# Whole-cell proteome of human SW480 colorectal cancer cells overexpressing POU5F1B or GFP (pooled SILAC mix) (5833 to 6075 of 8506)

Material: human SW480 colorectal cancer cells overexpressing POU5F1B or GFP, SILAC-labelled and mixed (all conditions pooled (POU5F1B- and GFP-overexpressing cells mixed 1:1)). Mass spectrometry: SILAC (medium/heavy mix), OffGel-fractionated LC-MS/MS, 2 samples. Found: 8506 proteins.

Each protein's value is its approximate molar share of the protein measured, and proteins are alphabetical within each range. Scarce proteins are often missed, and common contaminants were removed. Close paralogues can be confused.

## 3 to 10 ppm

| gene | protein name |
| --- | --- |
| ABL2 | Tyrosine-protein kinase ABL2 |
| ABTB3 | Ankyrin repeat- and BTB/POZ domain-containing protein 3 |
| AFF4 | AF4/FMR2 family member 4 |
| AGO3 | Protein argonaute-3 |
| AIRIM | AFG2-interacting ribosome maturation factor |
| AKTIP | AKT-interacting protein |
| ALG8 | Dolichyl pyrophosphate Glc1Man9GlcNAc2 alpha-1,3-glucosyltransferase |
| ALKBH7 | Alpha-ketoglutarate-dependent dioxygenase alkB homolog 7, mitochondrial |
| ALS2 | Alsin |
| AMMECR1 | Nuclear protein AMMECR1 |
| ANGEL2 | Protein angel homolog 2 |
| ANKS1A | Ankyrin repeat and SAM domain-containing protein 1A |
| AP4B1 | AP-4 complex subunit beta-1 |
| AP4E1 | AP-4 complex subunit epsilon-1 |
| AP5B1 | AP-5 complex subunit beta-1 |
| AP5S1 | AP-5 complex subunit sigma-1 |
| ARHGAP11A | Rho GTPase-activating protein 11A |
| ARHGAP18 | Rho GTPase-activating protein 18 |
| ARHGEF10 | Rho guanine nucleotide exchange factor 10 |
| ARHGEF40 | Rho guanine nucleotide exchange factor 40 |
| ARID1B | AT-rich interactive domain-containing protein 1B |
| ATF7IP | Activating transcription factor 7-interacting protein 1 |
| ATG4A | Cysteine protease ATG4A |
| ATP9A | Probable phospholipid-transporting ATPase IIA |
| ATXN7L3 | Ataxin-7-like protein 3 |
| AXIN2 | Axin-2 |
| AXL | Tyrosine-protein kinase receptor UFO |
| B4GALT4 | Beta-1,4-galactosyltransferase 4 |
| BARD1 | BRCA1-associated RING domain protein 1 |
| BLTP3A | Bridge-like lipid transfer protein family member 3A |
| BTD | Biotinidase |
| C18orf32 | UPF0729 protein C18orf32 |
| C2CD2 | C2 domain-containing protein 2 |
| C3orf33 | Protein C3orf33 |
| C6orf132 | Uncharacterized protein C6orf132 |
| CARD11 | Caspase recruitment domain-containing protein 11 |
| CCDC88A | Girdin |
| CCNC | Cyclin-C |
| CD99L2 | CD99 antigen-like protein 2 |
| CDC6 | Cell division control protein 6 homolog |
| CDCA7L | Cell division cycle-associated 7-like protein |
| CEBPB | CCAAT/enhancer-binding protein beta |
| CEP290 | Centrosomal protein of 290 kDa |
| CEP57 | Centrosomal protein of 57 kDa |
| CERS5 | Ceramide synthase 5 |
| CGREF1 | Cell growth regulator with EF hand domain protein 1 |
| CHD2 | Chromodomain-helicase-DNA-binding protein 2 |
| CLCN3 | H(+)/Cl(-) exchange transporter 3 |
| CLIC5 | Chloride intracellular channel protein 5 |
| CLN3 | Battenin |
| CNTN1 | Contactin-1 |
| CRACR2A | EF-hand calcium-binding domain-containing protein 4B |
| CSNK1E | Casein kinase I isoform epsilon |
| CTDP1 | RNA polymerase II subunit A C-terminal domain phosphatase |
| CTSH | Pro-cathepsin H |
| CWC25 | Pre-mRNA-splicing factor CWC25 homolog |
| CXXC1 | CXXC-type zinc finger protein 1 |
| DACH1 | Dachshund homolog 1 |
| DGCR8 | Microprocessor complex subunit DGCR8 |
| DHRS3 | Short-chain dehydrogenase/reductase 3 |
| DOP1B | Protein DOP1B |
| DPH6 | Diphthine--ammonia ligase |
| DPH7 | Diphthine methyltransferase |
| DTL | Denticleless protein homolog |
| DTNB/DTNA | Dystrobrevin beta |
| EEF1AKMT2 | EEF1A lysine methyltransferase 2 |
| EFNB3 | Ephrin-B3 |
| EGR1 | Early growth response protein 1 |
| ENTPD8 | Ectonucleoside triphosphate diphosphohydrolase 8 |
| EPHX4 | Epoxide hydrolase 4 |
| ESPL1 | Separin |
| ETFDH | Electron transfer flavoprotein-ubiquinone oxidoreductase, mitochondrial |
| F1N0R5 |  |
| FAAP100 | Fanconi anemia core complex-associated protein 100 |
| FAHD2B | Oxaloacetate tautomerase FAHD2B, mitochondrial |
| FAM53C | Protein FAM53C |
| FANCE | Fanconi anemia group E protein |
| FBXO21 | F-box only protein 21 |
| FBXO4 | F-box only protein 4 |
| FLCN | Folliculin |
| FLVCR1 | Choline/ethanolamine transporter FLVCR1 |
| FNDC3B | Fibronectin type III domain-containing protein 3B |
| FOXC1 | Forkhead box protein C1 |
| FOXQ1 | Forkhead box protein Q1 |
| FRA10AC1 | Protein FRA10AC1 |
| FRYL | Protein furry homolog-like |
| GARRE1 | Granule associated Rac and RHOG effector protein 1 |
| GPSM1 | G-protein-signaling modulator 1 |
| GRPEL2 | GrpE protein homolog 2, mitochondrial |
| GZF1 | GDNF-inducible zinc finger protein 1 |
| HEATR6 | HEAT repeat-containing protein 6 |
| HELZ | Probable helicase with zinc finger domain |
| HIRA | Protein HIRA |
| HOXB4 | Homeobox protein Hox-B4 |
| IFT80 | Intraflagellar transport protein 80 homolog |
| IGFBP6 | Insulin-like growth factor-binding protein 6 |
| IMMP2L | Mitochondrial inner membrane protease subunit 2 |
| ISCA1 | Iron-sulfur cluster assembly 1 homolog, mitochondrial |
| KAT5 | Histone acetyltransferase KAT5 |
| KCTD2 | BTB/POZ domain-containing protein KCTD2 |
| KDM5A | Lysine-specific demethylase 5A |
| KDM6A | Lysine-specific demethylase 6A |
| KIAA1958 | Uncharacterized protein KIAA1958 |
| KIF14 | Kinesin-like protein KIF14 |
| KLHL42 | Kelch-like protein 42 |
| KNL1 | Outer kinetochore KNL1 complex subunit KNL1 |
| LAMA5 | Laminin subunit alpha-5 |
| LCN2 | Neutrophil gelatinase-associated lipocalin |
| LDB1 | LIM domain-binding protein 1 |
| LMCD1 | LIM and cysteine-rich domains protein 1 |
| LRIF1 | Ligand-dependent nuclear receptor-interacting factor 1 |
| LRRC41 | Leucine-rich repeat-containing protein 41 |
| LRRC8D | Volume-regulated anion channel subunit LRRC8D |
| LSM11 | U7 snRNA-associated Sm-like protein LSm11 |
| LTO1 | Protein LTO1 homolog |
| MACIR | Macrophage immunometabolism regulator |
| MAGEC2 | Melanoma-associated antigen C2 |
| MAOA | Amine oxidase [flavin-containing] A |
| MAPKAP1 | Target of rapamycin complex 2 subunit MAPKAP1 |
| MCUB | Calcium uniporter regulatory subunit MCUb, mitochondrial |
| MED13 | Mediator of RNA polymerase II transcription subunit 13 |
| MED7 | Mediator of RNA polymerase II transcription subunit 7 |
| MELTF | Melanotransferrin |
| MFSD4B | Sodium-dependent glucose transporter 1 |
| MIB1 | E3 ubiquitin-protein ligase MIB1 |
| MICALL2 | MICAL-like protein 2 |
| MMACHC | Cyanocobalamin reductase / alkylcobalamin dealkylase |
| MOSPD3 | Motile sperm domain-containing protein 3 |
| MPP2 | MAGUK p55 subfamily member 2 |
| MRC2 | C-type mannose receptor 2 |
| MSL3 | MSL complex subunit 3 |
| MT1X/MT1G/MT2A/… | Metallothionein-1X |
| MTG2 | Mitochondrial ribosome-associated GTPase 2 |
| MYO15B | Unconventional myosin-XVB |
| NAPB | Beta-soluble NSF attachment protein |
| NCOA6 | Nuclear receptor coactivator 6 |
| NCOR2 | Nuclear receptor corepressor 2 |
| NECTIN1 | Nectin-1 |
| NEDD1 | Protein NEDD1 |
| NFXL1 | NF-X1-type zinc finger protein NFXL1 |
| NHEJ1 | Non-homologous end-joining factor 1 |
| NIPA1 | Magnesium transporter NIPA1 |
| NKTR | NK-tumor recognition protein |
| NMNAT3 | Nicotinamide/nicotinic acid mononucleotide adenylyltransferase 3 |
| NPM2 | Nucleoplasmin-2 |
| NUDT18 | 8-oxo-dGDP phosphatase NUDT18 |
| OIP5 | Protein Mis18-beta |
| PARP12 | Protein mono-ADP-ribosyltransferase PARP12 |
| PARP14 | Protein mono-ADP-ribosyltransferase PARP14 |
| PCMTD1 | Protein-L-isoaspartate O-methyltransferase domain-containing protein 1 |
| PDCD7 | Programmed cell death protein 7 |
| PDE8A | High affinity cAMP-specific and IBMX-insensitive 3',5'-cyclic phosphodiesterase 8A |
| PFKFB3 | 6-phosphofructo-2-kinase/fructose-2,6-bisphosphatase 3 |
| PGAP4 | GPI-N-acetylgalactosamine transferase PGAP4 |
| PHF19 | PHD finger protein 19 |
| PHRF1 | PHD and RING finger domain-containing protein 1 |
| PIK3CA | Phosphatidylinositol 4,5-bisphosphate 3-kinase catalytic subunit alpha isoform |
| PIK3CD | Phosphatidylinositol 4,5-bisphosphate 3-kinase catalytic subunit delta isoform |
| PLBD1 | Phospholipase B-like 1 |
| PLCD1 | 1-phosphatidylinositol 4,5-bisphosphate phosphodiesterase delta-1 |
| POLG | DNA polymerase subunit gamma-1 |
| POMT1 | Protein O-mannosyl-transferase 1 |
| PORCN | Protein-serine O-palmitoleoyltransferase porcupine |
| PPP1R35 | Protein phosphatase 1 regulatory subunit 35 |
| PPP1R37 | Protein phosphatase 1 regulatory subunit 37 |
| PPP1R3D | Protein phosphatase 1 regulatory subunit 3D |
| PRKCZ | Protein kinase C zeta type |
| PRUNE1 | Exopolyphosphatase PRUNE1 |
| PTK2B | Protein-tyrosine kinase 2-beta |
| PTPN3 | Tyrosine-protein phosphatase non-receptor type 3 |
| PTPRE | Receptor-type tyrosine-protein phosphatase epsilon |
| PUSL1 | tRNA pseudouridine synthase-like 1 |
| PYROXD1 | Pyridine nucleotide-disulfide oxidoreductase domain-containing protein 1 |
| QPRT | Nicotinate-nucleotide pyrophosphorylase [carboxylating] |
| RAB3IP | Rab-3A-interacting protein |
| RABL2B/RABL2A | Rab-like protein 2B |
| RAD54L2 | Helicase ARIP4 |
| RASA1 | Ras GTPase-activating protein 1 |
| RB1CC1 | RB1-inducible coiled-coil protein 1 |
| RBM23 | Probable RNA-binding protein 23 |
| RETREG2 | Reticulophagy regulator 2 |
| RFXANK | DNA-binding protein RFXANK |
| RGCC | Regulator of cell cycle RGCC |
| RHBDD3 | Rhomboid domain-containing protein 3 |
| RNF13 | E3 ubiquitin-protein ligase RNF13 |
| RNF41 | E3 ubiquitin-protein ligase NRDP1 |
| RTEL1 | Regulator of telomere elongation helicase 1 |
| SAMD1 | Sterile alpha motif domain-containing protein 1 |
| SAMD4A | Protein Smaug homolog 1 |
| SAP30L | Histone deacetylase complex subunit SAP30L |
| SASS6 | Spindle assembly abnormal protein 6 homolog |
| SBF1 | Myotubularin-related protein 5 |
| SDR16C5 | Epidermal retinol dehydrogenase 2 |
| SENP1 | Sentrin-specific protease 1 |
| SENP2 | Sentrin-specific protease 2 |
| SETD1A | Histone-lysine N-methyltransferase SETD1A |
| SETD2 | Histone-lysine N-methyltransferase SETD2 |
| SETD9 | SET domain-containing protein 9 |
| SETDB1 | Histone-lysine N-methyltransferase SETDB1 |
| SHOC2 | Leucine-rich repeat protein SHOC-2 |
| SIAH1 | E3 ubiquitin-protein ligase SIAH1 |
| SIPA1L1 | Signal-induced proliferation-associated 1-like protein 1 |
| SIRT1 | NAD-dependent protein deacetylase sirtuin-1 |
| SLC26A2 | Sulfate transporter |
| SLC38A10 | Solute carrier family 38 member 10 |
| SPAG1 | Sperm-associated antigen 1 |
| STARD3 | StAR-related lipid transfer protein 3 |
| SUMF1 | Formylglycine-generating enzyme |
| TAF5L | TAF5-like RNA polymerase II p300/CBP-associated factor-associated factor 65 kDa subunit 5L |
| TANGO2 | Transport and Golgi organization protein 2 homolog |
| TAOK3 | Serine/threonine-protein kinase TAO3 |
| TBC1D31 | TBC1 domain family member 31 |
| TDG | G/T mismatch-specific thymine DNA glycosylase |
| TFE3 | Transcription factor E3 |
| THAP4 | Peroxynitrite isomerase THAP4 |
| TIMP2 | Metalloproteinase inhibitor 2 |
| TJAP1 | Tight junction-associated protein 1 |
| TNFRSF10A | Tumor necrosis factor receptor superfamily member 10A |
| TRAPPC12 | Trafficking protein particle complex subunit 12 |
| TTC17 | Tetratricopeptide repeat protein 17 |
| TTC21B | Tetratricopeptide repeat protein 21B |
| TTC39C | Tetratricopeptide repeat protein 39C |
| TTI2 | TELO2-interacting protein 2 |
| TUFT1 | Tuftelin |
| TUT1 | Speckle targeted PIP5K1A-regulated poly(A) polymerase |
| UBE3D | E3 ubiquitin-protein ligase E3D |
| UBR3 | E3 ubiquitin-protein ligase UBR3 |
| UBTD1 | Ubiquitin domain-containing protein 1 |
| UBXN10 | UBX domain-containing protein 10 |
| UCK1 | Uridine-cytidine kinase 1 |
| UVRAG | UV radiation resistance-associated gene protein |
| WASF1 | Actin-binding protein WASF1 |
| WDR41 | WD repeat-containing protein 41 |
| WWTR1 | WW domain-containing transcription regulator protein 1 |
| YAF2 | YY1-associated factor 2 |
| ZDHHC20 | Palmitoyltransferase ZDHHC20 |
| ZFAND3 | AN1-type zinc finger protein 3 |
| ZFC3H1 | Zinc finger C3H1 domain-containing protein |
| ZFTRAF1 | Zinc finger TRAF-type-containing protein 1 |
| ZFX/ZFY | Zinc finger X-chromosomal protein |
| ZNF22 | Zinc finger protein 22 |
| ZNF3 | Zinc finger protein 3 |
| ZNF644 | Zinc finger protein 644 |